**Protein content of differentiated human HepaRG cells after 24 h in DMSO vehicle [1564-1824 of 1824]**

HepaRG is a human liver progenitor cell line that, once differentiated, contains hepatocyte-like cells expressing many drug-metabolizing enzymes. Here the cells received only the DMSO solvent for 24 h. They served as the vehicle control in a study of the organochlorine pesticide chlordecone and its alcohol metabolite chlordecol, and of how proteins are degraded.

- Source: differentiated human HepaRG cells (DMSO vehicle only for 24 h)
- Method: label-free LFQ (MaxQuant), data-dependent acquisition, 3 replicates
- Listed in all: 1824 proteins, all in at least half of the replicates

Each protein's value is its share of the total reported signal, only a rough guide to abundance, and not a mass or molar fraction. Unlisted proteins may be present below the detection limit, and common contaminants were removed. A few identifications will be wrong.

1564. Heterogeneous nuclear ribonucleoprotein H3 (HNRNPH3) [P31942]; 60 ppm
1565. Ethanolamine kinase 2 (ETNK2) [Q9NVF9]; 60 ppm
1566. Serine/threonine-protein kinase WNK3 (WNK3) [Q9BYP7]; 60 ppm
1567. Drebrin-like protein (DBNL) [Q9UJU6]; 60 ppm
1568. Very-long-chain (3R)-3-hydroxyacyl-CoA dehydratase 3 (HACD3) [Q9P035]; 60 ppm
1569. Large ribosomal subunit protein uL29m (MRPL47) [Q9HD33]; 60 ppm
1570. Small ribosomal subunit protein mS39 (PTCD3) [Q96EY7]; 60 ppm
1571. SAP domain-containing ribonucleoprotein (SARNP) [P82979]; 59 ppm
1572. NADH dehydrogenase [ubiquinone] 1 beta subcomplex subunit 1 (NDUFB1) [O75438]; 59 ppm
1573. APOBEC1 complementation factor (A1CF) [Q9NQ94]; 59 ppm
1574. Integrin alpha-V (ITGAV) [P06756]; 58 ppm
1575. Reticulon-4 (RTN4) [Q9NQC3]; 58 ppm
1576. Rho GTPase-activating protein 1 (ARHGAP1) [Q07960]; 58 ppm
1577. Eukaryotic translation initiation factor 3 subunit G (EIF3G) [O75821]; 58 ppm
1578. Arfaptin-1 (ARFIP1) [P53367]; 58 ppm
1579. Serine/threonine-protein phosphatase PP1-alpha catalytic subunit (PPP1CA/PPP1CC) [P62136]; 58 ppm
1580. Small ribosomal subunit protein uS2m (MRPS2) [Q9Y399]; 58 ppm
1581. 3-ketodihydrosphingosine reductase (KDSR) [Q06136]; 58 ppm
1582. SUMO-conjugating enzyme UBC9 (UBE2I) [P63279]; 57 ppm
1583. Caspase-1 (CASP1) [P29466]; 57 ppm
1584. Inosine triphosphate pyrophosphatase (ITPA) [Q9BY32]; 57 ppm
1585. Hepatocyte growth factor-regulated tyrosine kinase substrate (HGS) [O14964]; 57 ppm
1586. RNA-binding protein FXR1 (FXR1/FMR1/FXR2) [P51114]; 57 ppm
1587. Translation initiation factor eIF2B subunit gamma (EIF2B3) [Q9NR50]; 57 ppm
1588. Protein FAM98B (FAM98B) [Q52LJ0]; 57 ppm
1589. Aromatic-L-amino-acid decarboxylase (DDC) [P20711]; 57 ppm
1590. Syntaxin-7 (STX7) [O15400]; 57 ppm
1591. Serine/arginine repetitive matrix protein 2 (SRRM2) [Q9UQ35]; 57 ppm
1592. Large ribosomal subunit protein mL66 (MRPS18A) [Q9NVS2]; 57 ppm
1593. eIF5-mimic protein 1 (BZW2) [Q9Y6E2]; 56 ppm
1594. Long-chain fatty acid transport protein 3 (SLC27A3) [Q5K4L6]; 56 ppm
1595. Prostaglandin F2 receptor negative regulator (PTGFRN) [Q9P2B2]; 56 ppm
1596. Nucleoside diphosphate phosphatase ENTPD5 (ENTPD5) [O75356]; 56 ppm
1597. BOS complex subunit NCLN (NCLN) [Q969V3]; 56 ppm
1598. Retrotransposon-derived protein PEG10 (PEG10) [Q86TG7]; 56 ppm
1599. Early endosome antigen 1 (EEA1) [Q15075]; 56 ppm
1600. COP9 signalosome complex subunit 8 (COPS8) [Q99627]; 56 ppm
1601. Small COPII coat GTPase SAR1B (SAR1B) [Q9Y6B6]; 56 ppm
1602. S-methylmethionine--homocysteine S-methyltransferase BHMT2 (BHMT2/BHMT) [Q9H2M3]; 56 ppm
1603. Nuclear factor 1 C-type (NFIC/NFIA) [P08651]; 56 ppm
1604. Histone-arginine methyltransferase CARM1 (CARM1) [Q86X55]; 55 ppm
1605. ER membrane protein complex subunit 2 (EMC2) [Q15006]; 55 ppm
1606. RNA 3'-terminal phosphate cyclase (RTCA) [O00442]; 55 ppm
1607. Immunoglobulin superfamily member 8 (IGSF8) [Q969P0]; 55 ppm
1608. Eukaryotic translation initiation factor 3 subunit L (EIF3L) [Q9Y262]; 55 ppm
1609. DNA topoisomerase 1 (TOP1/TOP1MT) [P11387]; 55 ppm
1610. Anamorsin (CIAPIN1) [Q6FI81]; 55 ppm
1611. 2-hydroxyacyl-CoA lyase 2 (ILVBL) [A1L0T0]; 55 ppm
1612. Mitochondrial antiviral-signaling protein (MAVS) [Q7Z434]; 55 ppm
1613. Prolyl 4-hydroxylase subunit alpha-1 (P4HA1) [P13674]; 54 ppm
1614. NEDD8-activating enzyme E1 catalytic subunit (UBA3) [Q8TBC4]; 54 ppm
1615. Protein PALS2 (PALS2) [Q9NZW5]; 54 ppm
1616. ATP-binding cassette sub-family D member 3 (ABCD3) [P28288]; 54 ppm
1617. Growth factor receptor-bound protein 2 (GRB2) [P62993]; 54 ppm
1618. Uridine 5'-monophosphate synthase (UMPS) [P11172]; 54 ppm
1619. Surfeit locus protein 1 (SURF1) [Q15526]; 54 ppm
1620. Phytanoyl-CoA dioxygenase, peroxisomal (PHYH) [O14832]; 54 ppm
1621. Dolichol-phosphate mannosyltransferase subunit 1 (DPM1) [O60762]; 54 ppm
1622. DCC-interacting protein 13-beta (APPL2) [Q8NEU8]; 54 ppm
1623. Large ribosomal subunit protein mL48 (MRPL48) [Q96GC5]; 54 ppm
1624. Zinc finger Ran-binding domain-containing protein 2 (ZRANB2) [O95218]; 54 ppm
1625. Endophilin-B1 (SH3GLB1) [Q9Y371]; 54 ppm
1626. Copper homeostasis protein cutC homolog (CUTC) [Q9NTM9]; 54 ppm
1627. Actin-related protein 2/3 complex subunit 2 (ARPC2) [O15144]; 54 ppm
1628. SUMO-activating enzyme subunit 1 (SAE1) [Q9UBE0]; 53 ppm
1629. Endoplasmic reticulum transmembrane helix translocase (ATP13A1) [Q9HD20]; 53 ppm
1630. Thyroid hormone receptor-associated protein 3 (THRAP3) [Q9Y2W1]; 53 ppm
1631. FUN14 domain-containing protein 2 (FUNDC2) [Q9BWH2]; 53 ppm
1632. Retinol dehydrogenase 13 (RDH13) [Q8NBN7]; 53 ppm
1633. COP9 signalosome complex subunit 3 (COPS3) [Q9UNS2]; 53 ppm
1634. Guanine nucleotide-binding protein G(q) subunit alpha (GNAQ) [P50148]; 52 ppm
1635. Protein transport protein Sec24C (SEC24C) [P53992]; 52 ppm
1636. Adenylyl cyclase-associated protein 2 (CAP2) [P40123]; 52 ppm
1637. Large ribosomal subunit protein mL64 (GADD45GIP1) [Q8TAE8]; 52 ppm
1638. Isoleucine--tRNA ligase, cytoplasmic (IARS1) [P41252]; 52 ppm
1639. Vacuolar protein-sorting-associated protein 36 (VPS36) [Q86VN1]; 52 ppm
1640. Arylsulfatase L (ARSL) [P51690]; 51 ppm
1641. Cytochrome P450 2E1 (CYP2E1) [P05181]; 51 ppm
1642. Alpha-taxilin (TXLNA) [P40222]; 51 ppm
1643. Protein FAM136A (FAM136A) [Q96C01]; 51 ppm
1644. Catechol O-methyltransferase domain-containing protein 1 (COMTD1) [Q86VU5]; 51 ppm
1645. 5'-3' exoribonuclease 2 (XRN2) [Q9H0D6]; 51 ppm
1646. Alpha-N-acetylgalactosaminidase (NAGA) [P17050]; 50 ppm
1647. Thiopurine S-methyltransferase (TPMT) [P51580]; 50 ppm
1648. CCHC-type zinc finger nucleic acid binding protein (CNBP) [P62633]; 50 ppm
1649. Deoxycytidylate deaminase (DCTD) [P32321]; 50 ppm
1650. Leucine-rich repeat flightless-interacting protein 1 (LRRFIP1) [Q32MZ4]; 50 ppm
1651. Pseudouridine-5'-phosphatase (PUDP) [Q08623]; 50 ppm
1652. NADH dehydrogenase [ubiquinone] 1 alpha subcomplex subunit 9, mitochondrial (NDUFA9) [Q16795]; 50 ppm
1653. A-kinase anchor protein 12 (AKAP12) [Q02952]; 50 ppm
1654. Proline dehydrogenase 1, mitochondrial (PRODH) [O43272]; 50 ppm
1655. Haloacid dehalogenase-like hydrolase domain-containing 5 (HDHD5) [Q9BXW7]; 49 ppm
1656. Prefoldin subunit 1 (PFDN1) [O60925]; 49 ppm
1657. L-aminoadipate-semialdehyde dehydrogenase-phosphopantetheinyl transferase (AASDHPPT) [Q9NRN7]; 49 ppm
1658. NEDD8-activating enzyme E1 regulatory subunit (NAE1) [Q13564]; 49 ppm
1659. Synaptonemal complex protein 1 (SYCP1) [Q15431]; 49 ppm
1660. Queuosine 5'-phosphate N-glycosylase/hydrolase (QNG1) [Q5T6V5]; 49 ppm
1661. Deoxynucleoside triphosphate triphosphohydrolase SAMHD1 (SAMHD1) [Q9Y3Z3]; 49 ppm
1662. Casein kinase II subunit beta (CSNK2B) [P67870]; 49 ppm
1663. ER membrane protein complex subunit 1 (EMC1) [Q8N766]; 49 ppm
1664. COP9 signalosome complex subunit 2 (COPS2) [P61201]; 49 ppm
1665. SUMO-activating enzyme subunit 2 (UBA2) [Q9UBT2]; 49 ppm
1666. Sulfite oxidase, mitochondrial (SUOX) [P51687]; 49 ppm
1667. Probable ATP-dependent RNA helicase DDX6 (DDX6) [P26196]; 49 ppm
1668. Ubiquitin carboxyl-terminal hydrolase 15 (USP15) [Q9Y4E8]; 49 ppm
1669. Peptidyl-prolyl cis-trans isomerase D (PPID) [Q08752]; 49 ppm
1670. Large ribosomal subunit protein uL14m (MRPL14) [Q6P1L8]; 49 ppm
1671. Glucokinase regulatory protein (GCKR) [Q14397]; 48 ppm
1672. Protein THEM6 (THEM6) [Q8WUY1]; 48 ppm
1673. Reticulocalbin-2 (RCN2) [Q14257]; 48 ppm
1674. 26S proteasome non-ATPase regulatory subunit 12 (PSMD12) [O00232]; 48 ppm
1675. Nucleoside diphosphate kinase 3 (NME3) [Q13232]; 48 ppm
1676. Small ribosomal subunit protein mS26 (MRPS26) [Q9BYN8]; 48 ppm
1677. Osteoclast-stimulating factor 1 (OSTF1) [Q92882]; 48 ppm
1678. Junctional adhesion molecule A (F11R) [Q9Y624]; 48 ppm
1679. Glutamate-rich WD repeat-containing protein 1 (GRWD1) [Q9BQ67]; 47 ppm
1680. Golgi reassembly-stacking protein 2 (GORASP2) [Q9H8Y8]; 47 ppm
1681. Insulin-like growth factor 2 mRNA-binding protein 3 (IGF2BP3) [O00425]; 47 ppm
1682. Cytosolic Fe-S cluster assembly factor NUBP2 (NUBP2) [Q9Y5Y2]; 47 ppm
1683. Tensin-3 (TNS3) [Q68CZ2]; 47 ppm
1684. Nuclear factor NF-kappa-B p105 subunit (NFKB1) [P19838]; 47 ppm
1685. Endophilin-A2 (SH3GL1) [Q99961]; 47 ppm
1686. Large ribosomal subunit protein mL37 (MRPL37) [Q9BZE1]; 47 ppm
1687. ATP-dependent clpX-like chaperone, mitochondrial (CLPX) [O76031]; 47 ppm
1688. Probable ATP-dependent RNA helicase DDX46 (DDX46) [Q7L014]; 47 ppm
1689. Protein dpy-30 homolog (DPY30) [Q9C005]; 47 ppm
1690. Transport and Golgi organization protein 1 homolog (MIA3) [Q5JRA6]; 46 ppm
1691. ATP-binding cassette sub-family C member 2 (ABCC2) [Q92887]; 46 ppm
1692. Stromal interaction molecule 1 (STIM1) [Q13586]; 46 ppm
1693. Prolyl 4-hydroxylase subunit alpha-2 (P4HA2) [O15460]; 46 ppm
1694. Squalene synthase (FDFT1) [P37268]; 46 ppm
1695. Mitochondrial potassium channel (CCDC51) [Q96ER9]; 46 ppm
1696. Signal recognition particle subunit SRP72 (SRP72) [O76094]; 46 ppm
1697. Gasdermin-E (GSDME) [O60443]; 45 ppm
1698. Mitotic checkpoint protein BUB3 (BUB3) [O43684]; 45 ppm
1699. Arf-GAP domain and FG repeat-containing protein 2 (AGFG2) [O95081]; 45 ppm
1700. Guanine deaminase (GDA) [Q9Y2T3]; 45 ppm
1701. Xaa-Pro aminopeptidase 3 (XPNPEP3) [Q9NQH7]; 45 ppm
1702. Gasdermin-D (GSDMD) [P57764]; 45 ppm
1703. Calcium uniporter protein, mitochondrial (MCU) [Q8NE86]; 45 ppm
1704. Ubiquitin-like protein 4A (UBL4A) [P11441]; 45 ppm
1705. Clustered mitochondria protein homolog (CLUH) [O75153]; 44 ppm
1706. Pyruvate dehydrogenase phosphatase regulatory subunit, mitochondrial (PDPR) [Q8NCN5]; 44 ppm
1707. Epimerase family protein SDR39U1 (SDR39U1) [Q9NRG7]; 44 ppm
1708. Golgi apparatus protein 1 (GLG1) [Q92896]; 44 ppm
1709. 3 beta-hydroxysteroid dehydrogenase type 7 (HSD3B7) [Q9H2F3]; 44 ppm
1710. C-terminal-binding protein 1 (CTBP1) [Q13363]; 44 ppm
1711. 26S proteasome non-ATPase regulatory subunit 9 (PSMD9) [O00233]; 44 ppm
1712. Heterogeneous nuclear ribonucleoproteins C1/C2 (HNRNPC/HNRNPCL4/HNRNPCL1/…) [P07910]; 44 ppm
1713. GTPase NRas (NRAS/KRAS/HRAS) [P01111]; 44 ppm
1714. Transcription elongation factor A protein 3 (TCEA3) [O75764]; 44 ppm
1715. Peripheral plasma membrane protein CASK (CASK) [O14936]; 44 ppm
1716. Perilipin-4 (PLIN4) [Q96Q06]; 44 ppm
1717. Transportin-1 (TNPO1) [Q92973]; 44 ppm
1718. ADP-ribosylation factor GTPase-activating protein 2 (ARFGAP2) [Q8N6H7]; 43 ppm
1719. Ubiquitin carboxyl-terminal hydrolase 9X (USP9X/USP9Y) [Q93008]; 43 ppm
1720. [Pyruvate dehydrogenase [acetyl-transferring]]-phosphatase 1, mitochondrial (PDP1) [Q9P0J1]; 43 ppm
1721. Nuclear autoantigenic sperm protein (NASP) [P49321]; 43 ppm
1722. 5-oxoprolinase (OPLAH) [O14841]; 43 ppm
1723. Acyl-coenzyme A diphosphatase NUDT19 (NUDT19) [A8MXV4]; 43 ppm
1724. ATP-binding cassette sub-family C member 3 (ABCC3) [O15438]; 42 ppm
1725. Rap1 GTPase-GDP dissociation stimulator 1 (RAP1GDS1) [P52306]; 42 ppm
1726. GMP reductase 2 (GMPR2) [Q9P2T1]; 41 ppm
1727. Protein SGT1 homolog (SUGT1) [Q9Y2Z0]; 41 ppm
1728. N-alpha-acetyltransferase 15, NatA auxiliary subunit (NAA15) [Q9BXJ9]; 41 ppm
1729. Selenocysteine-specific elongation factor (EEFSEC) [P57772]; 40 ppm
1730. Nucleolysin TIAR (TIAL1/TIA1) [Q01085]; 40 ppm
1731. Mitochondrial glutamate carrier 1 (SLC25A22) [Q9H936]; 40 ppm
1732. Protein OS-9 (OS9) [Q13438]; 40 ppm
1733. Pseudouridylate synthase 1 homolog (PUS1) [Q9Y606]; 40 ppm
1734. Sedoheptulokinase (SHPK) [Q9UHJ6]; 40 ppm
1735. Gamma-interferon-inducible protein 16 (IFI16/PYHIN1) [Q16666]; 40 ppm
1736. Small ribosomal subunit protein uS15m (MRPS15) [P82914]; 40 ppm
1737. Translation initiation factor eIF2B subunit beta (EIF2B2) [P49770]; 39 ppm
1738. Integrin alpha-5 (ITGA5) [P08648]; 39 ppm
1739. Diphthine methyl ester synthase (DPH5) [Q9H2P9]; 39 ppm
1740. Rhotekin (RTKN) [Q9BST9]; 39 ppm
1741. Protein transport protein Sec24D (SEC24D) [O94855]; 38 ppm
1742. Adenylosuccinate lyase (ADSL) [P30566]; 38 ppm
1743. Beta-1-syntrophin (SNTB1) [Q13884]; 38 ppm
1744. Gephyrin (GPHN) [Q9NQX3]; 38 ppm
1745. ATP-dependent RNA helicase DHX15 (DHX15) [O43143]; 38 ppm
1746. Endonuclease domain-containing 1 protein (ENDOD1) [O94919]; 37 ppm
1747. Adhesion G protein-coupled receptor E5 (ADGRE5) [P48960]; 37 ppm
1748. Flotillin-1 (FLOT1) [O75955]; 37 ppm
1749. Procollagen-lysine,2-oxoglutarate 5-dioxygenase 1 (PLOD1) [Q02809]; 37 ppm
1750. GMP synthase [glutamine-hydrolyzing] (GMPS) [P49915]; 37 ppm
1751. Ubiquitin recognition factor in ER-associated degradation protein 1 (UFD1) [Q92890]; 37 ppm
1752. Zinc finger CCCH-type antiviral protein 1 (ZC3HAV1) [Q7Z2W4]; 37 ppm
1753. Heme oxygenase 1 (HMOX1) [P09601]; 37 ppm
1754. Large ribosomal subunit protein mL38 (MRPL38) [Q96DV4]; 36 ppm
1755. MICOS complex subunit MIC10 (MICOS10) [Q5TGZ0]; 36 ppm
1756. NAD-dependent protein deacetylase sirtuin-3, mitochondrial (SIRT3) [Q9NTG7]; 36 ppm
1757. Band 4.1-like protein 3 (EPB41L3) [Q9Y2J2]; 36 ppm
1758. DNA replication licensing factor MCM7 (MCM7) [P33993]; 36 ppm
1759. Peptidyl-prolyl cis-trans isomerase H (PPIH) [O43447]; 36 ppm
1760. NADP-dependent malic enzyme, mitochondrial (ME3) [Q16798]; 36 ppm
1761. Alanine--glyoxylate aminotransferase 2, mitochondrial (AGXT2) [Q9BYV1]; 35 ppm
1762. Importin subunit alpha-7 (KPNA6/KPNA5/KPNA1) [O60684]; 35 ppm
1763. Mannose-1-phosphate guanylyltransferase regulatory subunit alpha (GMPPA) [Q96IJ6]; 35 ppm
1764. NADH dehydrogenase [ubiquinone] 1 alpha subcomplex subunit 11 (NDUFA11) [Q86Y39]; 35 ppm
1765. Zinc phosphodiesterase ELAC protein 2 (ELAC2) [Q9BQ52]; 35 ppm
1766. Actin-binding LIM protein 3 (ABLIM3) [O94929]; 34 ppm
1767. Alpha-crystallin B chain (CRYAB) [P02511]; 34 ppm
1768. Integrin-linked kinase-associated serine/threonine phosphatase 2C (ILKAP) [Q9H0C8]; 34 ppm
1769. Glycerol-3-phosphate phosphatase (PGP) [A6NDG6]; 34 ppm
1770. Ribonuclease T2 (RNASET2) [O00584]; 34 ppm
1771. THUMP domain-containing protein 1 (THUMPD1) [Q9NXG2]; 34 ppm
1772. Coronin-1C (CORO1C) [Q9ULV4]; 34 ppm
1773. Cation-independent mannose-6-phosphate receptor (IGF2R) [P11717]; 34 ppm
1774. Peroxisomal acyl-coenzyme A oxidase 3 (ACOX3) [O15254]; 33 ppm
1775. Agrin (AGRN) [O00468]; 33 ppm
1776. COMM domain-containing protein 3 (COMMD3) [Q9UBI1]; 32 ppm
1777. 2-methoxy-6-polyprenyl-1,4-benzoquinol methylase, mitochondrial (COQ5) [Q5HYK3]; 32 ppm
1778. Trans-3-hydroxy-L-proline dehydratase (L3HYPDH) [Q96EM0]; 32 ppm
1779. Protein deacetylase HDAC6 (HDAC6) [Q9UBN7]; 32 ppm
1780. Cytosolic beta-glucosidase (GBA3) [Q9H227]; 31 ppm
1781. Isobutyryl-CoA dehydrogenase, mitochondrial (ACAD8) [Q9UKU7]; 31 ppm
1782. FAS-associated factor 2 (FAF2) [Q96CS3]; 31 ppm
1783. Charged multivesicular body protein 4b (CHMP4B) [Q9H444]; 31 ppm
1784. Ubiquitin carboxyl-terminal hydrolase 7 (USP7) [Q93009]; 31 ppm
1785. Mitochondrial inner membrane protein Mpv17 (MPV17) [P39210]; 30 ppm
1786. N-acylneuraminate cytidylyltransferase (CMAS) [Q8NFW8]; 30 ppm
1787. Translin-associated protein X (TSNAX) [Q99598]; 29 ppm
1788. Peptidyl-prolyl cis-trans isomerase FKBP8 (FKBP8) [Q14318]; 29 ppm
1789. Mitogen-activated protein kinase kinase kinase kinase 5 (MAP4K5) [Q9Y4K4]; 28 ppm
1790. Molybdenum cofactor biosynthesis protein 1 (MOCS1) [Q9NZB8]; 28 ppm
1791. Kynureninase (KYNU) [Q16719]; 28 ppm
1792. Fermitin family homolog 2 (FERMT2) [Q96AC1]; 28 ppm
1793. Lipase maturation factor 2 (LMF2) [Q9BU23]; 28 ppm
1794. Tether containing UBX domain for GLUT4 (ASPSCR1) [Q9BZE9]; 28 ppm
1795. DNA replication licensing factor MCM4 (MCM4) [P33991]; 27 ppm
1796. Spermidine synthase (SRM) [P19623]; 27 ppm
1797. NudC domain-containing protein 2 (NUDCD2) [Q8WVJ2]; 27 ppm
1798. Pre-B-cell leukemia transcription factor-interacting protein 1 (PBXIP1) [Q96AQ6]; 26 ppm
1799. Ras-related protein Rab-13 (RAB13) [P51153]; 26 ppm
1800. UPF0598 protein C8orf82 (C8orf82) [Q6P1X6]; 26 ppm
1801. Galectin-7 (LGALS7) [P47929]; 26 ppm
1802. tRNA N6-adenosine threonylcarbamoyltransferase (OSGEP) [Q9NPF4]; 26 ppm
1803. Endonuclease G, mitochondrial (ENDOG) [Q14249]; 25 ppm
1804. Porphobilinogen deaminase (HMBS) [P08397]; 25 ppm
1805. Plakophilin-1 (PKP1) [Q13835]; 25 ppm
1806. Arf-GAP domain and FG repeat-containing protein 1 (AGFG1) [P52594]; 25 ppm
1807. Alpha-2-macroglobulin receptor-associated protein (LRPAP1) [P30533]; 25 ppm
1808. Epidermal growth factor receptor (EGFR) [P00533]; 25 ppm
1809. Rab3 GTPase-activating protein non-catalytic subunit (RAB3GAP2) [Q9H2M9]; 25 ppm
1810. Long-chain fatty acid transport protein 4 (SLC27A4) [Q6P1M0]; 24 ppm
1811. Polyribonucleotide nucleotidyltransferase 1, mitochondrial (PNPT1) [Q8TCS8]; 24 ppm
1812. TLR4 interactor with leucine rich repeats (TRIL) [Q7L0X0]; 24 ppm
1813. Myosin-4 (MYH4) [Q9Y623]; 23 ppm
1814. Eukaryotic translation initiation factor 2A (EIF2A) [Q9BY44]; 23 ppm
1815. Probable cytosolic iron-sulfur protein assembly protein CIAO1 (CIAO1) [O76071]; 22 ppm
1816. E3 ubiquitin-protein ligase UBR4 (UBR4) [Q5T4S7]; 22 ppm
1817. TRAF2 and NCK-interacting protein kinase (TNIK) [Q9UKE5]; 22 ppm
1818. Myosin-1 (MYH1/MYH2/MYH8) [P12882]; 22 ppm
1819. GH3 domain-containing protein (GHDC) [Q8N2G8]; 21 ppm
1820. Fatty acid-binding protein 5 (FABP5) [Q01469]; 20 ppm
1821. Rootletin (CROCC/CROCCP2) [Q5TZA2]; 19 ppm
1822. Dynein axonemal heavy chain 10 (DNAH10) [Q8IVF4]; 18 ppm
1823. Syntaxin-binding protein 3 (STXBP3) [O00186]; 15 ppm
1824. Junction plakoglobin (JUP) [P14923]; 14 ppm